# Tb927.5.1560 (ATP-dependent DEAD/H RNA helicase, putative) in Trypanosoma brucei

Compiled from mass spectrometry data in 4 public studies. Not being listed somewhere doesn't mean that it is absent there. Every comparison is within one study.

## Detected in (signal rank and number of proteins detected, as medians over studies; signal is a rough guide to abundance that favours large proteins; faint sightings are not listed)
- cultured cells: no. 1400 of 3900 (2 studies, 940 to 1800)
- bloodstream form: no. 2400 of 3900 (1 study)

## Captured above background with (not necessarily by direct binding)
- streptavidin pull-downs from soluble fraction of Trypanosoma brucei procyclic cells | Y14-TurboID pull-down vs parental control | quantified only in Y14 (n=2)